== Cbr1 – Carbonyl reductase [NADPH] 1, Rattus norvegicus [P47727] ==

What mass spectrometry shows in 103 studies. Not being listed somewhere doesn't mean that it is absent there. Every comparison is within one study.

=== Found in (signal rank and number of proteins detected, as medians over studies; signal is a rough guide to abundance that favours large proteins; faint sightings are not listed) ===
ovary | rank 57 of 2400 (1 study)
cultured neuronal cells | rank 110 of 6300 (1 study)
PC12 cells | rank 100 of 3600 (3 studies, 45 to 1900)
testis | rank 150 of 3000 (4 studies, 130 to 190)
heart ventricle | rank 160 of 2100 (1 study)
left ventricle | rank 260 of 5400 (1 study)
INS-1 cells | rank 280 of 5000 (1 study)
NR8383 macrophages | rank 190 of 1300 (1 study)
cochlea | rank 240 of 2000 (1 study)
right ventricle | rank 320 of 3200 (2 studies, 220 to 420)
left atrium | rank 430 of 5600 (1 study)
medial amygdala | rank 390 of 4500 (1 study)
NR8383 cells | rank 360 of 3700 (2 studies, 200 to 500)
INS-1E cells | rank 480 of 6300 (2 studies, 450 to 510)
lateral septum | rank 380 of 3800 (1 study)
right atrium | rank 470 of 5700 (1 study)
cardiomyocytes | rank 370 of 3500 (4 studies, 200 to 710)
spinal cord | rank 490 of 4900 (3 studies, 430 to 560)
heart | rank 330 of 2100 (14 studies, middle half 250 to 560)
neurointermediate lobe of pituitary | rank 630 of 7400 (2 studies, 530 to 730)
lung | rank 560 of 5100 (3 studies, 520 to 610)
skin | rank 220 of 780 (1 study)
heart left ventricle | rank 420 of 2800 (3 studies, 410 to 500)
thymus | rank 510 of 3800 (1 study)
submandibular gland | rank 600 of 4700 (1 study)
brain | rank 520 of 3200 (9 studies, middle half 440 to 620)
astrocytes | rank 450 of 2200 (2 studies, 370 to 520)
frontal cortex | rank 730 of 5800 (2 studies, 500 to 960)
C6 cells | rank 310 of 1100 (2 studies, 270 to 350)
retina | rank 260 of 690 (1 study)
cardiac fibroblasts | rank 530 of 2800 (1 study)
INS-1 832/13 cells | rank 580 of 3200 (1 study)
ependymal cells | rank 350 of 1100 (1 study)
spleen | rank 570 of 2600 (1 study)
cerebellar white matter | rank 780 of 4900 (1 study)
cortical neurons | rank 650 of 3300 (2 studies, 500 to 800)
cardiomyocyte-neuron co-culture | rank 600 of 2500 (1 study)
muscle | rank 480 of 1400 (1 study)
glomerulus | rank 1100 of 6200 (1 study)
hippocampus | rank 900 of 4200 (10 studies, middle half 650 to 1000)
skeletal muscle | rank 720 of 2600 (2 studies, 610 to 820)
bronchoalveolar lavage fluid | rank 310 of 470 (1 study)
kidney tubules | rank 1100 of 5900 (1 study)
spinal dorsal horn | rank 670 of 1700 (1 study)
oligodendrocyte precursor cells | rank 980 of 3400 (1 study)
neocortex | rank 980 of 3300 (1 study)
kidney | rank 1100 of 4000 (6 studies, 950 to 1300)
Sertoli cells | rank 1200 of 4400 (1 study)
visual cortex | rank 780 of 1900 (1 study)
plantaris muscle | rank 600 of 1100 (1 study)
cerebellum molecular layer | rank 1300 of 5100 (1 study)
RCS cells | rank 1200 of 3400 (1 study)
urine | rank 940 of 1900 (1 study)
atrial cardiomyocytes | rank 1400 of 4400 (1 study)
bone marrow mesenchymal stromal cells | rank 1900 of 7300 (1 study)
liver | rank 1300 of 3300 (11 studies, middle half 1100 to 1400)
primary hepatocytes | rank 1100 of 2200 (1 study)
heart primordium | rank 2000 of 7200 (1 study)
primitive heart tube | rank 2500 of 7100 (1 study)
spermatocytes | rank 2100 of 4300 (1 study)
spermatids | rank 2200 of 4200 (1 study)
medial prefrontal cortex | rank 2200 of 4500 (1 study)
nucleus accumbens | rank 2700 of 5900 (2 studies, 2500 to 3000)

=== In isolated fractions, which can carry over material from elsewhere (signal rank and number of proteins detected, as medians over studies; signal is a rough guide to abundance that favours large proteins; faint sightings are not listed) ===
INS-1E cells, cytoplasm | rank 180 of 6800 (1 study)
PC12 cells, culture medium | rank 160 of 1600 (2 studies, 83 to 240)
cultured neuronal cells, culture medium | rank 240 of 2900 (1 study)
frontal cortex, synaptosomes | rank 690 of 6700 (1 study)
prefrontal cortex, cytosol | rank 330 of 1200 (2 studies, 330 to 340)
striatum, membranes | rank 480 of 2400 (1 study)
prefrontal cortex, synaptosomes | rank 480 of 1800 (1 study)
cultured neurons, membranes | rank 600 of 2300 (1 study)

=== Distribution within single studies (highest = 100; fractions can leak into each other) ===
right ventricle 100, left ventricle 76, left atrium 29, right atrium 24
testis 100, heart 89, brain 36, lung 26, down to liver 9
testis 100, lung 29, skeletal muscle 21, kidney 13
testis 100, brain 40, kidney 17, liver 12
fractions of INS-1E cells: cytoplasm 100, whole 28, membranes 1, nucleus 1

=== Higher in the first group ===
high-dose disulfiram vs control diet [liver of adult male Sprague-Dawley rats fed a standard diet]: 1.8× (n=8)
ZSF1 obese HFpEF vs WKY control [liver of rats]: 1.9× (n=5)

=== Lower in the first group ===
bile acid diet (1% w/w, 10 days) vs control diet [colonic epithelial cells isolated from male Wistar Munich rats]: 1.4× (n=5)
Rbm20 knockout vs wild type [ventricular heart tissue of 3-week-old rats]: 1.9× (n=8)

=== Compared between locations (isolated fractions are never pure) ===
brain vs liver [Rattus norvegicus]: 3.3× higher (n=3)
C6 glioma cells vs astrocytes [Rattus norvegicus]: 1.9× higher (n=11)
cytoplasm vs total lysate [Rattus norvegicus INS-1E cells]: 2.5× higher (n=3)
membrane fraction vs total lysate [Rattus norvegicus INS-1E cells]: 41× lower (n=3)
nucleus vs total lysate [Rattus norvegicus INS-1E cells]: 51× lower (n=3)
left atrium vs left ventricle [heart tissue of rats]: 2.6× lower (n=3)
liver vs brain [Rattus norvegicus]: 4× lower (n=8, technical repeats)
lung vs kidney [Rattus norvegicus]: 2.1× higher (n=4)
skeletal muscle vs liver, both fresh frozen [Rattus norvegicus]: 3.7× higher (n=4)
right atrium vs right ventricle [heart tissue of rats]: 3.7× lower (n=3)
skeletal muscle vs heart [Rattus norvegicus]: 3.5× lower (n=8, technical repeats)
leg muscle vs kidney [Rattus norvegicus]: 1.7× higher (n=4)
testis vs liver, both fresh frozen [Rattus norvegicus]: 19× higher (n=4)
testis vs kidney [Rattus norvegicus]: 7.7× higher (n=4)
testis vs liver [Rattus norvegicus]: 7.4× higher (n=3)